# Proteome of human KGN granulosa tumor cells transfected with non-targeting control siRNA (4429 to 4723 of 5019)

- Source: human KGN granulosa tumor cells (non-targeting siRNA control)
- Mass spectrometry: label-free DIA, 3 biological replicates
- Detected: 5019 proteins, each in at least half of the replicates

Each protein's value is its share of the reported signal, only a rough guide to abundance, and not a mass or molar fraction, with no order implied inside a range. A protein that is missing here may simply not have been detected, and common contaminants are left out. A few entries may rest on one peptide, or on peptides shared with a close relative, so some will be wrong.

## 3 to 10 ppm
- AARSD1
- ACTR3B
- ADAM17
- AFF4
- AKAP8L
- ANKRD44
- ARHGAP12
- ARHGAP21
- ARHGAP24
- ARL8A
- ARMC8
- ASPSCR1
- ATF2
- ATG13
- BCR
- BIRC2
- BMP1
- BPHL
- BPTF
- BTBD2
- CASC3
- CCNDBP1
- CCNT1
- CDK17
- CDO1
- CFAP20
- CHURC1
- CIR1
- CLEC3B
- CMTM3
- CNOT11
- COA7
- COQ8B
- CROCC
- CRTC3
- CUEDC2
- CWC27
- DCTN5
- DDO
- DDX49
- DGKQ
- DHX57
- DHX8
- DLGAP5
- DMAP1
- DPH3
- EDRF1
- EPB41
- EPHB2
- ERCC6L
- ERICH5
- FBLN1
- FRMD4A
- FRMD5
- GALC
- GAN
- GIGYF1
- GIT1
- GNAI1
- GTF2H3
- GTF3C1
- GTPBP10
- HGH1
- HLA-E
- HLA-F
- HPF1
- IFT22
- INTS4
- IRF3
- ISY1
- KAT8
- KATNAL1
- KLHL22
- KMT2A
- LAGE3
- LARS2
- LEPROTL1
- LIG1
- LIMS3
- LRP10
- MAB21L2
- MAF1
- MARF1
- MED25
- MFN2
- MGAT1
- MGME1
- Mgu
- MORC3
- MOSPD1
- MPC2
- MPDZ
- MRPL32
- MTCL2
- MTMR2
- NAA30
- NACAD
- NAXD
- NCAPG2
- NDFIP1
- NELFCD
- NF2
- NKIRAS2
- NOL10
- NR2F2
- NRDE2
- NXF1
- NXN
- ORMDL1
- OTUD4
- P3H4
- PAXBP1
- PDE4DIP
- PI4K2B
- PICK1
- PIP5K1C
- PITHD1
- PLCD3
- PMS2P11
- POGLUT1
- POLR1F
- POLR2M
- POM121
- POP4
- PPP3CB
- PRC1
- PRORP
- PTGR2
- PTPN13
- PTPRG
- RAF1
- RB1CC1
- RBIS
- RBM15
- RBM19
- RCC1L
- REEP4
- RFC3
- RFC4
- RUFY2
- SCYL3
- SELENOT
- SMARCA2
- SMN1
- SORT1
- SYDE1
- TACC3
- TAF2
- TARBP1
- TARBP2
- TASOR
- THTPA
- TMEM209
- TMEM63B
- TRIM24
- TRMT5
- TSEN15
- TTC17
- TUBGCP4
- TUBGCP6
- TXLNG
- U2AF1L4
- UBE2G2
- UMAD1
- UNC5B
- UPF3B
- URB1
- UTP20
- UTP4
- VAMP7
- VPS39
- VRK2
- WDFY3
- WDR37
- XAB2
- XAF1
- XRCC4
- XRN1
- YTHDC2
- ZC3H7A
- ZFAND1
- ZFAND6
- ZFTRAF1
- ZNF787
- ZNF865
- ZYG11B

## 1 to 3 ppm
- ABL1
- ABL2
- ACHE
- ACSF3
- ADNP
- AHCYL2
- AKAP1
- AKAP10
- AKAP8
- AMOTL1
- ANKRD54
- APAF1
- ARHGAP10
- ARHGEF11
- ARL6IP4
- AVEN
- BRD2
- CAMSAP1
- CAMSAP2
- CAPN7
- CARD6
- CCNB2
- CEP97
- CHKB
- CHST1
- CKAP2
- CPA4
- CRADD
- CWC22
- DCAF8
- DDX28
- DDX51
- DOCK10
- DOLK
- DTNA
- F8A1
- FEZ2
- FMC1
- FRG1
- FRMD6
- GAK
- GCA
- GINS3
- GLI2
- GPR89A
- GTF3C2
- GTF3C3
- HIGD1A
- HLCS
- IBTK
- INTS2
- IRF2BP1
- ITCH
- ITFG1
- KCTD10
- KLHL42
- KNTC1
- LMF1
- LRCH4
- MAPK8
- MICALL2
- MRPL27
- MTPAP
- MYH14
- NF1
- NFX1
- NMRAL1
- NOM1
- NUSAP1
- OCLN
- OGFOD1
- PAG1
- PPIP5K2
- PRIM2
- PRPF38B
- PRRC2B
- PTPRC
- RAB11FIP1
- RALGAPB
- RBSN
- RIOX2
- RPAP2
- RPLP0P6
- RPUSD2
- SAYSD1
- SOWAHA
- SOWAHC
- SP110
- SREK1
- SUGP1
- THAP4
- THNSL1
- TMEM59
- TRAPPC6B
- TRIM5
- TSPAN6
- TTC4
- UBE2E1
- USP48
- UTP3
- UTP6
- VLDLR
- VPS8
- VRK1
- WDHD1
- ZER1
- ZMYND8
- ZNF263
- ZNF281